# Q8SCX1 – PHIKZ191 in Pseudomonas phage phiKZ

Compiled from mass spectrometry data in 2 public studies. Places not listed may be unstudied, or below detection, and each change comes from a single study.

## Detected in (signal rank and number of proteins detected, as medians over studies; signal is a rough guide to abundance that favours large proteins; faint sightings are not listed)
cultured cells (Pseudomonas aeruginosa with Pseudomonas phage phiKZ) [rank 1600 of 3000 (2 studies, 1100 to 2200)]

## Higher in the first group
phiKZ infection (5 min) vs uninfected, without Juk [Pseudomonas aeruginosa cells grown in culture]: 4.9-fold (n=3)

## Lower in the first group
Juk-expressing vs Juk-lacking cells, both infected with phiKZ for 5 min [Pseudomonas aeruginosa cells grown in culture]: 3.6-fold (n=3)